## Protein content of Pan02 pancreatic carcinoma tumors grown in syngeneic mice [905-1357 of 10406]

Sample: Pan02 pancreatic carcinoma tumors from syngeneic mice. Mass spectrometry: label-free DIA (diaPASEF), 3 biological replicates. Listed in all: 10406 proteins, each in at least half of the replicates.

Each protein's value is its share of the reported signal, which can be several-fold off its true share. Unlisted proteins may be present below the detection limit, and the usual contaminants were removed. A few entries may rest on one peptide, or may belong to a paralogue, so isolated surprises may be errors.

905. Cd68, Macrosialin	190 ppm
906. Hprt1, Hypoxanthine-guanine phosphoribosyltransferase	190 ppm
907. Fubp1, Far upstream element-binding protein 1	190 ppm
908. Cyfip1, Cytoplasmic FMR1-interacting protein 1	190 ppm
909. Caprin1, Caprin-1	190 ppm
910. Lonp1, Lon protease homolog, mitochondrial	190 ppm
911. Ipo7, Importin-7	190 ppm
912. Bin1, Myc box-dependent-interacting protein 1	190 ppm
913. Tspo, Translocator protein	190 ppm
914. Nup93, Nuclear pore complex protein Nup93	190 ppm
915. Mcm7, DNA replication licensing factor MCM7	190 ppm
916. Pgm1, Phosphoglucomutase-1	190 ppm
917. Sparc, SPARC	190 ppm
918. Vkorc1, Vitamin K epoxide reductase complex subunit 1	190 ppm
919. Capn1, Calpain-1 catalytic subunit	190 ppm
920. Fcgrt, IgG receptor FcRn large subunit p51	190 ppm
921. Rpl29, Large ribosomal subunit protein eL29	190 ppm
922. Arf4, ADP-ribosylation factor 4	190 ppm
923. Npepps, Puromycin-sensitive aminopeptidase	190 ppm
924. Rad23b, UV excision repair protein RAD23 homolog B	190 ppm
925. Txnrd1, Thioredoxin reductase 1, cytoplasmic	190 ppm
926. Prep, Prolyl endopeptidase	190 ppm
927. Adss2, Adenylosuccinate synthetase isozyme 2	190 ppm
928. Ppp3cb, Serine/threonine-protein phosphatase 2B catalytic subunit beta isoform	190 ppm
929. Slc25a24, Mitochondrial adenyl nucleotide antiporter SLC25A24	190 ppm
930. Itga5, Integrin alpha-5	190 ppm
931. Reep5, Receptor expression-enhancing protein 5	180 ppm
932. Fhl3, Four and a half LIM domains protein 3	180 ppm
933. Snx2, Sorting nexin-2	180 ppm
934. H6pd, GDH/6PGL endoplasmic bifunctional protein	180 ppm
935. Sec61g, Protein transport protein Sec61 subunit gamma	180 ppm
936. Nras, GTPase NRas	180 ppm
937. Pcolce, Procollagen C-endopeptidase enhancer 1	180 ppm
938. Gmps, GMP synthase [glutamine-hydrolyzing]	180 ppm
939. Pdlim1, PDZ and LIM domain protein 1	180 ppm
940. Ctnnd1, Catenin delta-1	180 ppm
941. Mmaa, Methylmalonic aciduria type A homolog, mitochondrial	180 ppm
942. Gnai3, Guanine nucleotide-binding protein G(i) subunit alpha-3	180 ppm
943. Acaa1b, 3-ketoacyl-CoA thiolase B, peroxisomal	180 ppm
944. Ube2k, Ubiquitin-conjugating enzyme E2 K	180 ppm
945. Derl1, Derlin-1	180 ppm
946. Impa1, Inositol monophosphatase 1	180 ppm
947. Ndufs8, NADH dehydrogenase [ubiquinone] iron-sulfur protein 8, mitochondrial	180 ppm
948. Fis1, Mitochondrial fission 1 protein	180 ppm
949. Nampt, Nicotinamide phosphoribosyltransferase	180 ppm
950. Eif4g1, Eukaryotic translation initiation factor 4 gamma 1	180 ppm
951. Aspn, Asporin	180 ppm
952. Trp53i11, Tumor protein p53-inducible protein 11	180 ppm
953. Puf60, Poly(U)-binding-splicing factor PUF60	180 ppm
954. Arl8a, ADP-ribosylation factor-like protein 8A	180 ppm
955. Atl3, Atlastin-3	180 ppm
956. Adh5, Alcohol dehydrogenase class-3	180 ppm
957. Atp6v1g1, V-type proton ATPase subunit G 1	180 ppm
958. Scp2, Sterol carrier protein 2	180 ppm
959. Fscn1, Fascin	180 ppm
960. Srrt, Serrate RNA effector molecule homolog	180 ppm
961. Inf2, Inverted formin-2	180 ppm
962. Spr, Sepiapterin reductase	180 ppm
963. Ddx21, Nucleolar RNA helicase 2	180 ppm
964. Arl3, ADP-ribosylation factor-like protein 3	180 ppm
965. Eprs1, Bifunctional glutamate/proline--tRNA ligase	180 ppm
966. Ap2m1, AP-2 complex subunit mu	180 ppm
967. Lrpap1, Alpha-2-macroglobulin receptor-associated protein	180 ppm
968. Serpina1c, Alpha-1-antitrypsin 1-3	180 ppm
969. Scfd1, Sec1 family domain-containing protein 1	180 ppm
970. Sec61a2, Protein transport protein Sec61 subunit alpha isoform 2	180 ppm
971. Pla2g4a, Cytosolic phospholipase A2	180 ppm
972. Slc16a1, Monocarboxylate transporter 1	180 ppm
973. Strap, Serine-threonine kinase receptor-associated protein	180 ppm
974. Fermt3, Fermitin family homolog 3	180 ppm
975. Ndufa10, NADH dehydrogenase [ubiquinone] 1 alpha subcomplex subunit 10, mitochondrial	180 ppm
976. Cse1l, Exportin-2	180 ppm
977. Myg1, MYG1 exonuclease	180 ppm
978. Atp5pf, ATP synthase peripheral stalk subunit F6, mitochondrial	180 ppm
979. Ube2i, SUMO-conjugating enzyme UBC9	180 ppm
980. Igkc, Immunoglobulin kappa constant	180 ppm
981. Snx5, Sorting nexin-5	180 ppm
982. Tap2, Antigen peptide transporter 2	180 ppm
983. Rer1, Protein RER1	170 ppm
984. Tpp2, Tripeptidyl-peptidase 2	170 ppm
985. Ebp, 3-beta-hydroxysteroid-Delta(8),Delta(7)-isomerase	170 ppm
986. Aldh9a1, 4-trimethylaminobutyraldehyde dehydrogenase	170 ppm
987. Mtch2, Mitochondrial carrier homolog 2	170 ppm
988. Actbl2, Beta-actin-like protein 2	170 ppm
989. Lpp, Lipoma-preferred partner homolog	170 ppm
990. Marcks, Myristoylated alanine-rich C-kinase substrate	170 ppm
991. Aldh1a2, Retinal dehydrogenase 2	170 ppm
992. Rcc2, Protein RCC2	170 ppm
993. Scarb2, Lysosome membrane protein 2	170 ppm
994. Rars1, Arginine--tRNA ligase, cytoplasmic	170 ppm
995. Gatm, Glycine amidinotransferase, mitochondrial	170 ppm
996. Ttr, Transthyretin	170 ppm
997. Vps26a, Vacuolar protein sorting-associated protein 26A	170 ppm
998. Top1, DNA topoisomerase 1	170 ppm
999. Rps15, Small ribosomal subunit protein uS19	170 ppm
1000. Uap1l1, UDP-N-acetylhexosamine pyrophosphorylase-like protein 1	170 ppm
1001. Cd44, CD44 antigen	170 ppm
1002. Eif4e, Eukaryotic translation initiation factor 4E	170 ppm
1003. Lrpprc, Leucine-rich PPR motif-containing protein, mitochondrial	170 ppm
1004. Glg1, Golgi apparatus protein 1	170 ppm
1005. Dctn2, Dynactin subunit 2	170 ppm
1006. Psmd1, 26S proteasome non-ATPase regulatory subunit 1	170 ppm
1007. Hsd17b11, Estradiol 17-beta-dehydrogenase 11	170 ppm
1008. Serpina3m, Serine protease inhibitor A3M	170 ppm
1009. Acot9, Acyl-coenzyme A thioesterase 9, mitochondrial	170 ppm
1010. Nptn, Neuroplastin	170 ppm
1011. Tm9sf4, Transmembrane 9 superfamily member 4	170 ppm
1012. Col14a1, Collagen alpha-1(XIV) chain	170 ppm
1013. Prdx4, Peroxiredoxin-4	170 ppm
1014. Ighm, Immunoglobulin heavy constant mu	170 ppm
1015. Ppm1g, Protein phosphatase 1G	170 ppm
1016. Serpina1d, Alpha-1-antitrypsin 1-4	170 ppm
1017. S100a8, Protein S100-A8	170 ppm
1018. Arl8b, ADP-ribosylation factor-like protein 8B	170 ppm
1019. Ap1g1, AP-1 complex subunit gamma-1	170 ppm
1020. Nsfl1c, NSFL1 cofactor p47	170 ppm
1021. Uso1, General vesicular transport factor p115	170 ppm
1022. Sec63, Translocation protein SEC63 homolog	170 ppm
1023. Snx6, Sorting nexin-6	170 ppm
1024. Uba2, SUMO-activating enzyme subunit 2	170 ppm
1025. Pck2, Phosphoenolpyruvate carboxykinase [GTP], mitochondrial	170 ppm
1026. Srsf9, Serine/arginine-rich splicing factor 9	170 ppm
1027. Ewsr1, RNA-binding protein EWS	170 ppm
1028. Acad9, Complex I assembly factor ACAD9, mitochondrial	170 ppm
1029. Rps27l, Small ribosomal subunit protein eS27-like	170 ppm
1030. Glrx3, Glutaredoxin-3	160 ppm
1031. Cnbp, CCHC-type zinc finger nucleic acid binding protein	160 ppm
1032. Mat2b, Methionine adenosyltransferase 2 subunit beta	160 ppm
1033. S100a13, Protein S100-A13	160 ppm
1034. Casq1, Calsequestrin-1	160 ppm
1035. P4ha2, Prolyl 4-hydroxylase subunit alpha-2	160 ppm
1036. Sfxn1, Sideroflexin-1	160 ppm
1037. Tent4b, Terminal nucleotidyltransferase 4B	160 ppm
1038. Apoa2, Apolipoprotein A-II	160 ppm
1039. Mtarc2, Mitochondrial amidoxime reducing component 2	160 ppm
1040. Nomo1, BOS complex subunit NOMO1	160 ppm
1041. Kit, Mast/stem cell growth factor receptor Kit	160 ppm
1042. Sdhc, Succinate dehydrogenase cytochrome b560 subunit, mitochondrial	160 ppm
1043. Eif3l, Eukaryotic translation initiation factor 3 subunit L	160 ppm
1044. Gnaq, Guanine nucleotide-binding protein G(q) subunit alpha	160 ppm
1045. Tuba1c, Tubulin alpha-1C chain	160 ppm
1046. Ugdh, UDP-glucose 6-dehydrogenase	160 ppm
1047. Atp6v1g2, V-type proton ATPase subunit G 2	160 ppm
1048. Cldn10, Claudin-10	160 ppm
1049. Aif1, Allograft inflammatory factor 1	160 ppm
1050. Pygb, Glycogen phosphorylase, brain form	160 ppm
1051. Prkaca, cAMP-dependent protein kinase catalytic subunit alpha	160 ppm
1052. Dnajc3, DnaJ homolog subfamily C member 3	160 ppm
1053. Kpna3, Importin subunit alpha-4	160 ppm
1054. Rtcb, RNA-splicing ligase RtcB homolog	160 ppm
1055. Lamb1, Laminin subunit beta-1	160 ppm
1056. Dync1i2, Cytoplasmic dynein 1 intermediate chain 2	160 ppm
1057. Camk2b, Calcium/calmodulin-dependent protein kinase type II subunit beta	160 ppm
1058. Gsdmd, Gasdermin-D	160 ppm
1059. Mtap, S-methyl-5'-thioadenosine phosphorylase	160 ppm
1060. H2-DMb1, Class II histocompatibility antigen, M beta 1 chain	160 ppm
1061. Sf3a3, Splicing factor 3A subunit 3	160 ppm
1062. Ide, Insulin-degrading enzyme	160 ppm
1063. Rab21, Ras-related protein Rab-21	160 ppm
1064. Smarca1, SWI/SNF-related matrix-associated actin-dependent regulator of chromatin subfamily A member 1	160 ppm
1065. Pias4, E3 SUMO-protein ligase PIAS4	160 ppm
1066. Gnl1, Guanine nucleotide-binding protein-like 1	160 ppm
1067. Camp, Cathelicidin antimicrobial peptide	160 ppm
1068. Pi4ka, Phosphatidylinositol 4-kinase alpha	160 ppm
1069. Chmp4b, Charged multivesicular body protein 4b	160 ppm
1070. Psmd4, 26S proteasome non-ATPase regulatory subunit 4	160 ppm
1071. Dab2ip, Disabled homolog 2-interacting protein	160 ppm
1072. Serpinf1, Pigment epithelium-derived factor	160 ppm
1073. Arl1, ADP-ribosylation factor-like protein 1	160 ppm
1074. Stoml3, Stomatin-like protein 3	160 ppm
1075. Rcn3, Reticulocalbin-3	160 ppm
1076. Cpne3, Copine-3	160 ppm
1077. Snx3, Sorting nexin-3	160 ppm
1078. Ighg2a, Immunoglobulin heavy constant gamma 2A	160 ppm
1079. Sh3gl1, Endophilin-A2	160 ppm
1080. Tigd5, Tigger transposable element derived 5	160 ppm
1081. Sugt1, Protein SGT1 homolog	150 ppm
1082. Eif3k, Eukaryotic translation initiation factor 3 subunit K	150 ppm
1083. Naga, Alpha-N-acetylgalactosaminidase	150 ppm
1084. Ndufa8, NADH dehydrogenase [ubiquinone] 1 alpha subcomplex subunit 8	150 ppm
1085. Acot7, Cytosolic acyl coenzyme A thioester hydrolase	150 ppm
1086. Eif3g, Eukaryotic translation initiation factor 3 subunit G	150 ppm
1087. Pitpna, Phosphatidylinositol transfer protein alpha isoform	150 ppm
1088. Fhl1, Four and a half LIM domains protein 1	150 ppm
1089. Tmem14c, Transmembrane protein 14C	150 ppm
1090. Cfh, Complement factor H	150 ppm
1091. Itgam, Integrin alpha-M	150 ppm
1092. G3bp2, Ras GTPase-activating protein-binding protein 2	150 ppm
1093. Vamp3, Vesicle-associated membrane protein 3	150 ppm
1094. Eif1, Eukaryotic translation initiation factor 1	150 ppm
1095. Hars1, Histidine--tRNA ligase, cytoplasmic	150 ppm
1096. Ctsc, Dipeptidyl peptidase 1	150 ppm
1097. Rac2, Ras-related C3 botulinum toxin substrate 2	150 ppm
1098. Mrpl12, Large ribosomal subunit protein bL12m	150 ppm
1099. Ptgs1, Prostaglandin G/H synthase 1	150 ppm
1100. Ehd1, EH domain-containing protein 1	150 ppm
1101. Farsb, Phenylalanine--tRNA ligase beta subunit	150 ppm
1102. Gde1, Glycerophosphodiester phosphodiesterase 1	150 ppm
1103. Ppa1, Inorganic pyrophosphatase	150 ppm
1104. Spcs3, Signal peptidase complex subunit 3	150 ppm
1105. Atp6v1e1, V-type proton ATPase subunit E 1	150 ppm
1106. Ptk7, Inactive tyrosine-protein kinase 7	150 ppm
1107. Ehd4, EH domain-containing protein 4	150 ppm
1108. Hp, Haptoglobin	150 ppm
1109. Lmf2, Lipase maturation factor 2	150 ppm
1110. P01864, Ig gamma-2A chain C region secreted form	150 ppm
1111. Alox5ap, Arachidonate 5-lipoxygenase-activating protein	150 ppm
1112. Lpcat2, Lysophosphatidylcholine acyltransferase 2	150 ppm
1113. Plg, Plasminogen	150 ppm
1114. Egfr, Epidermal growth factor receptor	150 ppm
1115. Gng4, Guanine nucleotide-binding protein G(I)/G(S)/G(O) subunit gamma-4	150 ppm
1116. Abcf1, ATP-binding cassette sub-family F member 1	150 ppm
1117. Aox3, Aldehyde oxidase 3	150 ppm
1118. Srsf10, Serine/arginine-rich splicing factor 10	150 ppm
1119. Tln2, Talin-2	150 ppm
1120. Septin2, Septin-2	150 ppm
1121. Nes, Nestin	150 ppm
1122. Decr1, 2,4-dienoyl-CoA reductase [(3E)-enoyl-CoA-producing], mitochondrial	150 ppm
1123. Csk, Tyrosine-protein kinase CSK	150 ppm
1124. Uqcr10, Cytochrome b-c1 complex subunit 9	150 ppm
1125. Rbms1, RNA-binding motif, single-stranded-interacting protein 1	150 ppm
1126. Tomm70, Mitochondrial import receptor subunit TOM70	150 ppm
1127. Mcm5, DNA replication licensing factor MCM5	150 ppm
1128. Eif3d, Eukaryotic translation initiation factor 3 subunit D	150 ppm
1129. Dnm1l, Dynamin-1-like protein	150 ppm
1130. Iars2, Isoleucine--tRNA ligase, mitochondrial	140 ppm
1131. Ilf3, Interleukin enhancer-binding factor 3	140 ppm
1132. Psat1, Phosphoserine aminotransferase	140 ppm
1133. Gng12, Guanine nucleotide-binding protein G(I)/G(S)/G(O) subunit gamma-12	140 ppm
1134. Psap, Prosaposin	140 ppm
1135. U2af1, Splicing factor U2AF 35 kDa subunit	140 ppm
1136. Ptpn6, Tyrosine-protein phosphatase non-receptor type 6	140 ppm
1137. Cpt1a, Carnitine O-palmitoyltransferase 1, liver isoform	140 ppm
1138. Cyp20a1, Cytochrome P450 20A1	140 ppm
1139. Mtatp8, ATP synthase F(0) complex subunit 8	140 ppm
1140. Rangap1, Ran GTPase-activating protein 1	140 ppm
1141. Faf2, FAS-associated factor 2	140 ppm
1142. Mtdh, Protein LYRIC	140 ppm
1143. Bak1, Bcl-2 homologous antagonist/killer	140 ppm
1144. Etfdh, Electron transfer flavoprotein-ubiquinone oxidoreductase, mitochondrial	140 ppm
1145. Ppt1, Palmitoyl-protein thioesterase 1	140 ppm
1146. Dbi, Acyl-CoA-binding protein	140 ppm
1147. Hp1bp3, Heterochromatin protein 1-binding protein 3	140 ppm
1148. Cmpk1, UMP-CMP kinase	140 ppm
1149. Gar1, H/ACA ribonucleoprotein complex subunit 1	140 ppm
1150. Ddx1, ATP-dependent RNA helicase DDX1	140 ppm
1151. Dcakd, Dephospho-CoA kinase domain-containing protein	140 ppm
1152. Ptbp3, Polypyrimidine tract-binding protein 3	140 ppm
1153. Abce1, ATP-binding cassette sub-family E member 1	140 ppm
1154. Vav3, Guanine nucleotide exchange factor VAV3	140 ppm
1155. Tmx3, Protein disulfide-isomerase TMX3	140 ppm
1156. Ddt, D-dopachrome decarboxylase	140 ppm
1157. Mapre1, Microtubule-associated protein RP/EB family member 1	140 ppm
1158. Map4, Microtubule-associated protein 4	140 ppm
1159. Ero1a, ERO1-like protein alpha	140 ppm
1160. Pfdn2, Prefoldin subunit 2	140 ppm
1161. Mcm3, DNA replication licensing factor MCM3	140 ppm
1162. Has1, Hyaluronan synthase 1	140 ppm
1163. Hdgf, Hepatoma-derived growth factor	140 ppm
1164. Tomm20, Mitochondrial import receptor subunit TOM20 homolog	140 ppm
1165. Isyna1, Inositol-3-phosphate synthase 1	140 ppm
1166. Rbm39, RNA-binding protein 39	140 ppm
1167. Ubxn1, UBX domain-containing protein 1	140 ppm
1168. Hibadh, 3-hydroxyisobutyrate dehydrogenase, mitochondrial	140 ppm
1169. Ivd, Isovaleryl-CoA dehydrogenase, mitochondrial	140 ppm
1170. Prkar1a, cAMP-dependent protein kinase type I-alpha regulatory subunit	140 ppm
1171. Xdh, Xanthine dehydrogenase/oxidase	140 ppm
1172. Aldh3a1, Aldehyde dehydrogenase, dimeric NADP-preferring	140 ppm
1173. Psmb10, Proteasome subunit beta type-10	140 ppm
1174. Map3k19, Mitogen-activated protein kinase kinase kinase 19	140 ppm
1175. Hdgfl2, Hepatoma-derived growth factor-related protein 2	140 ppm
1176. Ezr, Ezrin	140 ppm
1177. Tpr, Nucleoprotein TPR	140 ppm
1178. Cd74, H-2 class II histocompatibility antigen gamma chain	140 ppm
1179. Mbnl1, Muscleblind-like protein 1	140 ppm
1180. Isoc1, Isochorismatase domain-containing protein 1	140 ppm
1181. Eif3i, Eukaryotic translation initiation factor 3 subunit I	140 ppm
1182. FAM120A, Constitutive coactivator of PPAR-gamma-like protein 1	140 ppm
1183. Mgst1, Microsomal glutathione S-transferase 1	140 ppm
1184. Srprb, Signal recognition particle receptor subunit beta	140 ppm
1185. Adpgk, ADP-dependent glucokinase	140 ppm
1186. Dpp3, Dipeptidyl peptidase 3	140 ppm
1187. Qki, KH domain-containing RNA-binding protein QKI	140 ppm
1188. Atp5mj, ATP synthase F(0) complex subunit j, mitochondrial	140 ppm
1189. Me1, NADP-dependent malic enzyme	140 ppm
1190. Sec62, Translocation protein SEC62	140 ppm
1191. Hsph1, Heat shock protein 105 kDa	140 ppm
1192. Aebp1, Adipocyte enhancer-binding protein 1	140 ppm
1193. Apoa4, Apolipoprotein A-IV	140 ppm
1194. Arf6, ADP-ribosylation factor 6	140 ppm
1195. Ntmt1, N-terminal Xaa-Pro-Lys N-methyltransferase 1	140 ppm
1196. H2-Aa, H-2 class II histocompatibility antigen, A-D alpha chain	140 ppm
1197. Tubal3, Tubulin alpha chain-like 3	140 ppm
1198. Lars1, Leucine--tRNA ligase, cytoplasmic	140 ppm
1199. C1qb, Complement C1q subcomponent subunit B	140 ppm
1200. Adipoq, Adiponectin	140 ppm
1201. Ctps2, CTP synthase 2	140 ppm
1202. Pgrmc2, Membrane-associated progesterone receptor component 2	140 ppm
1203. Xpnpep1, Xaa-Pro aminopeptidase 1	140 ppm
1204. Tmem33, Transmembrane protein 33	140 ppm
1205. Ugp2, UTP--glucose-1-phosphate uridylyltransferase	140 ppm
1206. Sdhd, Succinate dehydrogenase [ubiquinone] cytochrome b small subunit, mitochondrial	140 ppm
1207. Eif3m, Eukaryotic translation initiation factor 3 subunit M	140 ppm
1208. Rap2a, Ras-related protein Rap-2a	130 ppm
1209. Cthrc1, Collagen triple helix repeat-containing protein 1	130 ppm
1210. Cttn, Src substrate cortactin	130 ppm
1211. Purb, Transcriptional regulator protein Pur-beta	130 ppm
1212. Syt5, Synaptotagmin-5	130 ppm
1213. Txnl1, Thioredoxin-like protein 1	130 ppm
1214. Gpx4, Phospholipid hydroperoxide glutathione peroxidase GPX4	130 ppm
1215. Fkbp5, Peptidyl-prolyl cis-trans isomerase FKBP5	130 ppm
1216. Atox1, Copper transport protein ATOX1	130 ppm
1217. Bri3bp, BRI3-binding protein	130 ppm
1218. Vps4b, Vacuolar protein sorting-associated protein 4B	130 ppm
1219. Aoc3, Amine oxidase [copper-containing] 3	130 ppm
1220. Washc5, WASH complex subunit 5	130 ppm
1221. Rras2, Ras-related protein R-Ras2	130 ppm
1222. Aldh3a2, Aldehyde dehydrogenase family 3 member A2	130 ppm
1223. Sepsecs, O-phosphoseryl-tRNA(Sec) selenium transferase	130 ppm
1224. Cfl2, Cofilin-2	130 ppm
1225. Actl6a, Actin-like protein 6A	130 ppm
1226. Ndufs4, NADH dehydrogenase [ubiquinone] iron-sulfur protein 4, mitochondrial	130 ppm
1227. Chil3, Chitinase-like protein 3	130 ppm
1228. Arhgap1, Rho GTPase-activating protein 1	130 ppm
1229. Grb2, Growth factor receptor-bound protein 2	130 ppm
1230. Mcm4, DNA replication licensing factor MCM4	130 ppm
1231. Psmd2, 26S proteasome non-ATPase regulatory subunit 2	130 ppm
1232. Nudt21, Cleavage and polyadenylation specificity factor subunit 5	130 ppm
1233. Hsd11b1, 11-beta-hydroxysteroid dehydrogenase 1	130 ppm
1234. Npepl1, Probable aminopeptidase NPEPL1	130 ppm
1235. Lamp1, Lysosome-associated membrane glycoprotein 1	130 ppm
1236. Sun2, SUN domain-containing protein 2	130 ppm
1237. Arpc5l, Actin-related protein 2/3 complex subunit 5-like protein	130 ppm
1238. Nt5c, 5'(3')-deoxyribonucleotidase, cytosolic type	130 ppm
1239. Galnt11, Polypeptide N-acetylgalactosaminyltransferase 11	130 ppm
1240. Ptprd, Receptor-type tyrosine-protein phosphatase delta	130 ppm
1241. Mcm2, DNA replication licensing factor MCM2	130 ppm
1242. Psma2, Proteasome subunit alpha type-2	130 ppm
1243. Itih4, Inter alpha-trypsin inhibitor, heavy chain 4	130 ppm
1244. Fhl2, Four and a half LIM domains protein 2	130 ppm
1245. Bzw2, eIF5-mimic protein 1	130 ppm
1246. Tbcb, Tubulin-folding cofactor B	130 ppm
1247. Acbd3, Golgi resident protein GCP60	130 ppm
1248. Crat, Carnitine O-acetyltransferase	130 ppm
1249. Mcam, Cell surface glycoprotein MUC18	130 ppm
1250. Ltf, Lactotransferrin	130 ppm
1251. Entpd1, Ectonucleoside triphosphate diphosphohydrolase 1	130 ppm
1252. Snx15, Sorting nexin-15	130 ppm
1253. Arg1, Arginase-1	130 ppm
1254. Stoml2, Stomatin-like protein 2, mitochondrial	130 ppm
1255. Vtn, Vitronectin	130 ppm
1256. Tomm34, Mitochondrial import receptor subunit TOM34	130 ppm
1257. Plgrkt, Plasminogen receptor (KT)	130 ppm
1258. Lsp1, Lymphocyte-specific protein 1	130 ppm
1259. Selenoi, Ethanolaminephosphotransferase 1	130 ppm
1260. Fam98b, Protein FAM98B	130 ppm
1261. Dnaja1, DnaJ homolog subfamily A member 1	130 ppm
1262. Igkv12-41, Immunoglobulin kappa chain variable 12-41	130 ppm
1263. Cdipt, CDP-diacylglycerol--inositol 3-phosphatidyltransferase	130 ppm
1264. Ccdc159, Coiled-coil domain-containing protein 159	130 ppm
1265. Pccb, Propionyl-CoA carboxylase beta chain, mitochondrial	130 ppm
1266. Cox7b, Cytochrome c oxidase subunit 7B, mitochondrial	130 ppm
1267. Gps1, COP9 signalosome complex subunit 1	130 ppm
1268. Erbb2, Receptor tyrosine-protein kinase erbB-2	130 ppm
1269. Ola1, Obg-like ATPase 1	130 ppm
1270. Stat3, Signal transducer and activator of transcription 3	130 ppm
1271. Hs1bp3, HCLS1-binding protein 3	130 ppm
1272. Mat2a, S-adenosylmethionine synthase isoform type-2	130 ppm
1273. Hmox2, Heme oxygenase 2	130 ppm
1274. Psmd14, 26S proteasome non-ATPase regulatory subunit 14	130 ppm
1275. Pdcd6, Programmed cell death protein 6	130 ppm
1276. Ndufb10, NADH dehydrogenase [ubiquinone] 1 beta subcomplex subunit 10	130 ppm
1277. Cope, Coatomer subunit epsilon	130 ppm
1278. Cacybp, Calcyclin-binding protein	120 ppm
1279. Slc29a1, Equilibrative nucleoside transporter 1	120 ppm
1280. Mcm6, DNA replication licensing factor MCM6	120 ppm
1281. Sorcs2, VPS10 domain-containing receptor SorCS2	120 ppm
1282. Bst2, Bone marrow stromal antigen 2	120 ppm
1283. Cdh13, Cadherin-13	120 ppm
1284. Smarca5, SWI/SNF-related matrix-associated actin-dependent regulator of chromatin subfamily A member 5	120 ppm
1285. Cad, Multifunctional protein CAD	120 ppm
1286. Lpcat3, Lysophospholipid acyltransferase 5	120 ppm
1287. Sf3a1, Splicing factor 3A subunit 1	120 ppm
1288. Nherf1, Na(+)/H(+) exchange regulatory cofactor NHE-RF1	120 ppm
1289. Gmppb, Mannose-1-phosphate guanylyltransferase catalytic subunit beta	120 ppm
1290. Fxr1, RNA-binding protein FXR1	120 ppm
1291. Mob1a, MOB kinase activator 1A	120 ppm
1292. Fxr2, RNA-binding protein FXR2	120 ppm
1293. Rock2, Rho-associated protein kinase 2	120 ppm
1294. Srsf5, Serine/arginine-rich splicing factor 5	120 ppm
1295. Nucb2, Nucleobindin-2	120 ppm
1296. Olfml3, Olfactomedin-like protein 3	120 ppm
1297. Stx7, Syntaxin-7	120 ppm
1298. Snx12, Sorting nexin-12	120 ppm
1299. Pdgfrb, Platelet-derived growth factor receptor beta	120 ppm
1300. Bzw1, eIF5-mimic protein 2	120 ppm
1301. Ndufb9, NADH dehydrogenase [ubiquinone] 1 beta subcomplex subunit 9	120 ppm
1302. Arhgef2, Rho guanine nucleotide exchange factor 2	120 ppm
1303. Cav1, Caveolin-1	120 ppm
1304. Apip, Methylthioribulose-1-phosphate dehydratase	120 ppm
1305. Blvra, Biliverdin reductase A	120 ppm
1306. Smurf1, E3 ubiquitin-protein ligase SMURF1	120 ppm
1307. Psmd5, 26S proteasome non-ATPase regulatory subunit 5	120 ppm
1308. Tubb2b, Tubulin beta-2B chain	120 ppm
1309. Thrap3, Thyroid hormone receptor-associated protein 3	120 ppm
1310. Wls, Protein wntless homolog	120 ppm
1311. Snrpf, Small nuclear ribonucleoprotein F	120 ppm
1312. Gdi1, Rab GDP dissociation inhibitor alpha	120 ppm
1313. Phlpp2, PH domain leucine-rich repeat-containing protein phosphatase 2	120 ppm
1314. Aip, AH receptor-interacting protein	120 ppm
1315. Thbs2, Thrombospondin-2	120 ppm
1316. Rcn1, Reticulocalbin-1	120 ppm
1317. Eif5b, Eukaryotic translation initiation factor 5B	120 ppm
1318. Ass1, Argininosuccinate synthase	120 ppm
1319. Lxn, Latexin	120 ppm
1320. Efemp2, EGF-containing fibulin-like extracellular matrix protein 2	120 ppm
1321. Serpinb1a, Leukocyte elastase inhibitor A	120 ppm
1322. Magoh/Magohb, Protein mago nashi homolog	120 ppm
1323. Gbp3, Guanylate-binding protein 3	120 ppm
1324. C1qc, Complement C1q subcomponent subunit C	120 ppm
1325. Cnn3, Calponin-3	120 ppm
1326. Metap2, Methionine aminopeptidase 2	120 ppm
1327. Cox6a1, Cytochrome c oxidase subunit 6A1, mitochondrial	120 ppm
1328. Mydgf, Myeloid-derived growth factor	120 ppm
1329. Eif2s3x, Eukaryotic translation initiation factor 2 subunit 3, X-linked	120 ppm
1330. Phf5a, PHD finger-like domain-containing protein 5A	120 ppm
1331. Gna13, Guanine nucleotide-binding protein subunit alpha-13	120 ppm
1332. Tpd52, Tumor protein D52	120 ppm
1333. P06330, Ig heavy chain V region AC38 205.12	120 ppm
1334. Ctnnb1, Catenin beta-1	120 ppm
1335. Pitrm1, Presequence protease, mitochondrial	120 ppm
1336. Uqcrh, Cytochrome b-c1 complex subunit 6, mitochondrial	120 ppm
1337. Prmt5, Protein arginine N-methyltransferase 5	120 ppm
1338. Cdk1, Cyclin-dependent kinase 1	120 ppm
1339. Hadh, Hydroxyacyl-coenzyme A dehydrogenase, mitochondrial	120 ppm
1340. Numa1, Nuclear mitotic apparatus protein 1	120 ppm
1341. Clint1, Clathrin interactor 1	120 ppm
1342. Cd47, Leukocyte surface antigen CD47	120 ppm
1343. Cisd2, CDGSH iron-sulfur domain-containing protein 2	120 ppm
1344. Man2b1, Lysosomal alpha-mannosidase	120 ppm
1345. Fmod, Fibromodulin	120 ppm
1346. Lima1, LIM domain and actin-binding protein 1	120 ppm
1347. Alg5, Dolichyl-phosphate beta-glucosyltransferase	120 ppm
1348. Ralb, Ras-related protein Ral-B	120 ppm
1349. Sf3b6, Splicing factor 3B subunit 6	120 ppm
1350. Hrg, Histidine-rich glycoprotein	120 ppm
1351. Lypla1, Acyl-protein thioesterase 1	120 ppm
1352. Ndufb2, NADH dehydrogenase [ubiquinone] 1 beta subcomplex subunit 2, mitochondrial	120 ppm
1353. Nedd4l, E3 ubiquitin-protein ligase NEDD4-like	120 ppm
1354. Casp3, Caspase-3	120 ppm
1355. Stt3b, Dolichyl-diphosphooligosaccharide--protein glycosyltransferase subunit STT3B	120 ppm
1356. Emd, Emerin	120 ppm
1357. Ppp2r2a, Serine/threonine-protein phosphatase 2A 55 kDa regulatory subunit B alpha isoform	120 ppm